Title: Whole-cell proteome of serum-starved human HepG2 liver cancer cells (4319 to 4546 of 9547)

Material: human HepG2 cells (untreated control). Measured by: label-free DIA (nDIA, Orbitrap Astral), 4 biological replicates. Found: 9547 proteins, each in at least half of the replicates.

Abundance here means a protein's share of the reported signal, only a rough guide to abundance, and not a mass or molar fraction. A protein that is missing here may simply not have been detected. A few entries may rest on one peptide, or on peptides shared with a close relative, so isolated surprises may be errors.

CORO2A – Coronin-2A; 23 ppm
GID8 – Glucose-induced degradation protein 8 homolog; 23 ppm
MYO9A – Unconventional myosin-IXa; 23 ppm
MT-ATP8 – ATP synthase F(0) complex subunit 8; 23 ppm
MACO1 – Macoilin; 23 ppm
USP3 – Ubiquitin carboxyl-terminal hydrolase 3; 23 ppm
TYMS – Thymidylate synthase; 23 ppm
ITSN2 – Intersectin-2; 23 ppm
PURB – Transcriptional regulator protein Pur-beta; 23 ppm
RDH10 – Retinol dehydrogenase 10; 23 ppm
GDAP1 – Ganglioside-induced differentiation-associated protein 1; 23 ppm
CEP131 – Centrosomal protein of 131 kDa; 23 ppm
HIRA – Protein HIRA; 23 ppm
UBE2G2 – Ubiquitin-conjugating enzyme E2 G2; 23 ppm
NDUFAF5 – Arginine-hydroxylase NDUFAF5, mitochondrial; 23 ppm
PHF2 – Lysine-specific demethylase PHF2; 23 ppm
GAN – Gigaxonin; 23 ppm
FSAF1 – 40S small subunit processome assembly factor 1; 23 ppm
ATP6V0A2 – V-type proton ATPase 116 kDa subunit a 2; 23 ppm
PCIF1 – mRNA (2'-O-methyladenosine-N(6)-)-methyltransferase; 23 ppm
WDR91 – WD repeat-containing protein 91; 23 ppm
SMC5 – Structural maintenance of chromosomes protein 5; 23 ppm
PTPN6 – Tyrosine-protein phosphatase non-receptor type 6; 23 ppm
B4GALT7 – Beta-1,4-galactosyltransferase 7; 23 ppm
PDSS2 – All trans-polyprenyl-diphosphate synthase PDSS2; 23 ppm
ARHGEF16 – Rho guanine nucleotide exchange factor 16; 23 ppm
RBBP6 – E3 ubiquitin-protein ligase RBBP6; 23 ppm
ARFIP2 – Arfaptin-2; 23 ppm
KCTD16 – BTB/POZ domain-containing protein KCTD16; 23 ppm
MARK2 – Serine/threonine-protein kinase MARK2; 23 ppm
SAC3D1 – SAC3 domain-containing protein 1; 22 ppm
STBD1 – Starch-binding domain-containing protein 1; 22 ppm
KIFBP – KIF-binding protein; 22 ppm
RINT1 – RAD50-interacting protein 1; 22 ppm
ZWILCH – Protein zwilch homolog; 22 ppm
NEK3 – Serine/threonine-protein kinase Nek3; 22 ppm
HPF1 – Histone PARylation factor 1; 22 ppm
TAF7 – Transcription initiation factor TFIID subunit 7; 22 ppm
SPAG1 – Sperm-associated antigen 1; 22 ppm
DIP2A – Disco-interacting protein 2 homolog A; 22 ppm
POP7 – Ribonuclease P protein subunit p20; 22 ppm
COMMD9 – COMM domain-containing protein 9; 22 ppm
EOGT – EGF domain-specific O-linked N-acetylglucosamine transferase; 22 ppm
HIF1AN – Hypoxia-inducible factor 1-alpha inhibitor; 22 ppm
MZT2B – Mitotic-spindle organizing protein 2B; 22 ppm
ATPAF2 – ATP synthase mitochondrial F1 complex assembly factor 2; 22 ppm
RIOK1 – Serine/threonine-protein kinase RIO1; 22 ppm
ACAP2 – Arf-GAP with coiled-coil, ANK repeat and PH domain-containing protein 2; 22 ppm
ALG13 – UDP-N-acetylglucosamine transferase subunit ALG13; 22 ppm
MECR – Enoyl-[acyl-carrier-protein] reductase, mitochondrial; 22 ppm
MTG1 – Mitochondrial ribosome-associated GTPase 1; 22 ppm
TRAPPC6B – Trafficking protein particle complex subunit 6B; 22 ppm
CUX1 – Homeobox protein cut-like 1; 22 ppm
UCKL1 – Uridine-cytidine kinase-like 1; 22 ppm
CEP43 – Centrosomal protein 43; 22 ppm
BRD1 – Bromodomain-containing protein 1; 22 ppm
NIPSNAP3B – Protein NipSnap homolog 3B; 22 ppm
SLC30A9 – Proton-coupled zinc antiporter SLC30A9, mitochondrial; 22 ppm
USP48 – Ubiquitin carboxyl-terminal hydrolase 48; 22 ppm
PDK1 – [Pyruvate dehydrogenase (acetyl-transferring)] kinase isozyme 1, mitochondrial; 22 ppm
HERC1 – Probable E3 ubiquitin-protein ligase HERC1; 22 ppm
CNOT6 – CCR4-NOT transcription complex subunit 6; 22 ppm
TEAD1 – Transcriptional enhancer factor TEF-1; 22 ppm
SSU72 – RNA polymerase II subunit A C-terminal domain phosphatase SSU72; 22 ppm
CMTM6 – CKLF-like MARVEL transmembrane domain-containing protein 6; 22 ppm
CTCF – Transcriptional repressor CTCF; 22 ppm
NOM1 – Nucleolar MIF4G domain-containing protein 1; 22 ppm
ST6GAL1 – Beta-galactoside alpha-2,6-sialyltransferase 1; 22 ppm
ZCCHC10 – Zinc finger CCHC domain-containing protein 10; 22 ppm
MCM3AP – Germinal-center associated nuclear protein; 22 ppm
NRDE2 – Nuclear exosome regulator NRDE2; 22 ppm
XRN1 – 5'-3' exoribonuclease 1; 22 ppm
ADA – Adenosine deaminase; 22 ppm
MOB1A – MOB kinase activator 1A; 22 ppm
NT5C – 5'(3')-deoxyribonucleotidase, cytosolic type; 22 ppm
AGGF1 – Angiogenic factor with G patch and FHA domains 1; 22 ppm
C1D – Nuclear nucleic acid-binding protein C1D; 22 ppm
HINT3 – Adenosine 5'-monophosphoramidase HINT3; 22 ppm
CSNK1G3 – Casein kinase I isoform gamma-3; 22 ppm
MCL1 – Induced myeloid leukemia cell differentiation protein Mcl-1; 22 ppm
SLC4A1 – Band 3 anion transport protein; 22 ppm
KIF21A – Kinesin-like protein KIF21A; 22 ppm
TIMMDC1 – Complex I assembly factor TIMMDC1, mitochondrial; 22 ppm
ISCA1 – Iron-sulfur cluster assembly 1 homolog, mitochondrial; 22 ppm
VIPAS39 – Spermatogenesis-defective protein 39 homolog; 22 ppm
PFKM – ATP-dependent 6-phosphofructokinase, muscle type; 22 ppm
PLSCR1 – Phospholipid scramblase 1; 22 ppm
RRAS – Ras-related protein R-Ras; 22 ppm
GPD1 – Glycerol-3-phosphate dehydrogenase [NAD(+)], cytoplasmic; 22 ppm
CDK8 – Cyclin-dependent kinase 8; 22 ppm
FAM184A – Protein FAM184A; 22 ppm
ARL6IP6 – ADP-ribosylation factor-like protein 6-interacting protein 6; 22 ppm
RABGEF1 – Rab5 GDP/GTP exchange factor; 22 ppm
RETREG2 – Reticulophagy regulator 2; 22 ppm
CEP250 – Centrosome-associated protein CEP250; 22 ppm
GAK – Cyclin-G-associated kinase; 22 ppm
SHPRH – E3 ubiquitin-protein ligase SHPRH; 22 ppm
AKT1 – RAC-alpha serine/threonine-protein kinase; 22 ppm
TANGO2 – Transport and Golgi organization protein 2 homolog; 22 ppm
OARD1 – ADP-ribose glycohydrolase OARD1; 22 ppm
ODR4 – Protein odr-4 homolog; 22 ppm
NAT14 – Probable N-acetyltransferase 14; 22 ppm
TRMT61B – tRNA (adenine(58)-N(1))-methyltransferase, mitochondrial; 22 ppm
NUDT2 – Bis(5'-nucleosyl)-tetraphosphatase [asymmetrical]; 22 ppm
GPD1L – Glycerol-3-phosphate dehydrogenase 1-like protein; 22 ppm
DPH2 – 2-(3-amino-3-carboxypropyl)histidine synthase subunit 2; 22 ppm
TRABD – TraB domain-containing protein; 22 ppm
EFR3A – Protein EFR3 homolog A; 22 ppm
BAZ2A – Bromodomain adjacent to zinc finger domain protein 2A; 22 ppm
SUOX – Sulfite oxidase, mitochondrial; 22 ppm
TXNL4A – Thioredoxin-like protein 4A; 22 ppm
TRIM32 – E3 ubiquitin-protein ligase TRIM32; 22 ppm
BABAM1 – BRISC and BRCA1-A complex member 1; 22 ppm
TYMP – Thymidine phosphorylase; 22 ppm
GPATCH8 – G patch domain-containing protein 8; 22 ppm
ATP6V1D – V-type proton ATPase subunit D; 22 ppm
PTER – N-acetyltaurine hydrolase; 22 ppm
DHRS11 – Dehydrogenase/reductase SDR family member 11; 22 ppm
CCNYL1 – Cyclin-Y-like protein 1; 22 ppm
PTPN9 – Tyrosine-protein phosphatase non-receptor type 9; 22 ppm
NSMCE3 – Non-structural maintenance of chromosomes element 3 homolog; 22 ppm
TERF2 – Telomeric repeat-binding factor 2; 22 ppm
UQCC6 – Ubiquinol-cytochrome c reductase complex assembly factor 6; 22 ppm
SYNRG – Synergin gamma; 22 ppm
PLCH1 – 1-phosphatidylinositol 4,5-bisphosphate phosphodiesterase eta-1; 22 ppm
TMEM45B – Transmembrane protein 45B; 22 ppm
ADAM9 – Disintegrin and metalloproteinase domain-containing protein 9; 22 ppm
PRMT3 – Protein arginine N-methyltransferase 3; 22 ppm
INTS2 – Integrator complex subunit 2; 22 ppm
ATP5MC2 – ATP synthase F(0) complex subunit C2, mitochondrial; 22 ppm
NR2F2 – COUP transcription factor 2; 21 ppm
CD74 – HLA class II histocompatibility antigen gamma chain; 21 ppm
PET100 – Protein PET100 homolog, mitochondrial; 21 ppm
SPRYD7 – SPRY domain-containing protein 7; 21 ppm
EML3 – Echinoderm microtubule-associated protein-like 3; 21 ppm
EIF2AK4 – eIF-2-alpha kinase GCN2; 21 ppm
PRKAB1 – 5'-AMP-activated protein kinase subunit beta-1; 21 ppm
DAPK3 – Death-associated protein kinase 3; 21 ppm
PEX3 – Peroxisomal biogenesis factor 3; 21 ppm
EPB41L1 – Band 4.1-like protein 1; 21 ppm
CHTF18 – Chromosome transmission fidelity protein 18 homolog; 21 ppm
UQCC3 – Ubiquinol-cytochrome-c reductase complex assembly factor 3; 21 ppm
DDX19B – ATP-dependent RNA helicase DDX19B; 21 ppm
CEPT1 – Choline/ethanolaminephosphotransferase 1; 21 ppm
SMAD9 – Mothers against decapentaplegic homolog 9; 21 ppm
NSMCE1 – Non-structural maintenance of chromosomes element 1 homolog; 21 ppm
MAPK8IP3 – C-Jun-amino-terminal kinase-interacting protein 3; 21 ppm
STAT6 – Signal transducer and activator of transcription 6; 21 ppm
PTPMT1 – Phosphatidylglycerophosphatase and protein-tyrosine phosphatase 1; 21 ppm
GGA1 – ADP-ribosylation factor-binding protein GGA1; 21 ppm
PHC3 – Polyhomeotic-like protein 3; 21 ppm
PFKFB2 – 6-phosphofructo-2-kinase/fructose-2,6-bisphosphatase 2; 21 ppm
THNSL1 – Threonine synthase-like 1; 21 ppm
SOAT2 – Sterol O-acyltransferase 2; 21 ppm
PARL – Presenilin-associated rhomboid-like protein, mitochondrial; 21 ppm
ARHGEF5 – Rho guanine nucleotide exchange factor 5; 21 ppm
PRUNE1 – Exopolyphosphatase PRUNE1; 21 ppm
MT-ND5 – NADH-ubiquinone oxidoreductase chain 5; 21 ppm
NGLY1 – Peptide-N(4)-(N-acetyl-beta-glucosaminyl)asparagine amidase; 21 ppm
TTN – Titin; 21 ppm
PARD6B – Partitioning defective 6 homolog beta; 21 ppm
CDC42BPB – Serine/threonine-protein kinase MRCK beta; 21 ppm
DNAJB6 – DnaJ homolog subfamily B member 6; 21 ppm
ZBTB8OS – Protein archease; 21 ppm
HRAS – GTPase HRas; 21 ppm
PHF14 – PHD finger protein 14; 21 ppm
FBXO3 – F-box only protein 3; 21 ppm
CDC123 – Translation initiation factor eIF2 assembly protein; 21 ppm
KIN – DNA/RNA-binding protein KIN17; 21 ppm
INTS10 – Integrator complex subunit 10; 21 ppm
CHD2 – Chromodomain-helicase-DNA-binding protein 2; 21 ppm
OGFOD3 – 2-oxoglutarate and iron-dependent oxygenase domain-containing protein 3; 21 ppm
ZDHHC5 – Palmitoyltransferase ZDHHC5; 21 ppm
MGA – MAX gene-associated protein; 21 ppm
TOR1B – Torsin-1B; 21 ppm
CHCHD1 – Small ribosomal subunit protein mS37; 21 ppm
FNBP4 – Formin-binding protein 4; 21 ppm
NDE1 – Nuclear distribution protein nudE homolog 1; 21 ppm
ZC3H18 – Zinc finger CCCH domain-containing protein 18; 21 ppm
CDK5RAP1 – Mitochondrial tRNA methylthiotransferase CDK5RAP1; 21 ppm
ANAPC5 – Anaphase-promoting complex subunit 5; 21 ppm
ABCC4 – ATP-binding cassette sub-family C member 4; 21 ppm
LMBR1 – Limb region 1 protein homolog; 21 ppm
ZMYM2 – Zinc finger MYM-type protein 2; 21 ppm
SUZ12 – Polycomb protein SUZ12; 21 ppm
DUS3L – tRNA-dihydrouridine(47) synthase [NAD(P)(+)]-like; 21 ppm
GCAT – 2-amino-3-ketobutyrate coenzyme A ligase, mitochondrial; 21 ppm
PNPLA2 – Patatin-like phospholipase domain-containing protein 2; 21 ppm
PHF3 – PHD finger protein 3; 21 ppm
CUTC – Copper homeostasis protein cutC homolog; 21 ppm
LRRC41 – Leucine-rich repeat-containing protein 41; 21 ppm
RNF126 – E3 ubiquitin-protein ligase RNF126; 21 ppm
GEMIN6 – Gem-associated protein 6; 21 ppm
MYCBP2 – E3 ubiquitin-protein ligase MYCBP2; 21 ppm
SLC5A6 – Sodium-dependent multivitamin transporter; 21 ppm
FCGRT – IgG receptor FcRn large subunit p51; 21 ppm
PISD – Phosphatidylserine decarboxylase proenzyme, mitochondrial; 21 ppm
ABR – Active breakpoint cluster region-related protein; 21 ppm
LAMTOR2 – Ragulator complex protein LAMTOR2; 21 ppm
TELO2 – Telomere length regulation protein TEL2 homolog; 21 ppm
SERPINE2 – Glia-derived nexin; 21 ppm
CDYL – Chromodomain Y-like protein; 21 ppm
SH3PXD2B – SH3 and PX domain-containing protein 2B; 21 ppm
PSMG4 – Proteasome assembly chaperone 4; 21 ppm
NUP42 – Nucleoporin NUP42; 21 ppm
DSC2 – Desmocollin-2; 21 ppm
AVEN – Cell death regulator Aven; 21 ppm
PHC2 – Polyhomeotic-like protein 2; 21 ppm
YIF1B – Protein YIF1B; 21 ppm
IRAK4 – Interleukin-1 receptor-associated kinase 4; 21 ppm
FOXK2 – Forkhead box protein K2; 21 ppm
CAVIN1 – Caveolae-associated protein 1; 21 ppm
SDE2 – Splicing regulator SDE2; 21 ppm
STRN – Striatin; 21 ppm
PTDSS2 – Phosphatidylserine synthase 2; 21 ppm
ERI1 – 3'-5' exoribonuclease 1; 21 ppm
UBE2L6 – Ubiquitin/ISG15-conjugating enzyme E2 L6; 21 ppm
STX17 – Syntaxin-17; 21 ppm
CAMK1 – Calcium/calmodulin-dependent protein kinase type 1; 21 ppm
POLR2D – DNA-directed RNA polymerase II subunit RPB4; 21 ppm
GIT1 – ARF GTPase-activating protein GIT1; 21 ppm
ERI3 – ERI1 exoribonuclease 3; 21 ppm
PTPN2 – Tyrosine-protein phosphatase non-receptor type 2; 21 ppm
C1orf198 – Uncharacterized protein C1orf198; 21 ppm
MFSD10 – Major facilitator superfamily domain-containing protein 10; 21 ppm
CBR4 – 3-oxoacyl-[acyl-carrier-protein] reductase; 21 ppm
UBE2C – Ubiquitin-conjugating enzyme E2 C; 21 ppm
AHRR – Aryl hydrocarbon receptor repressor; 21 ppm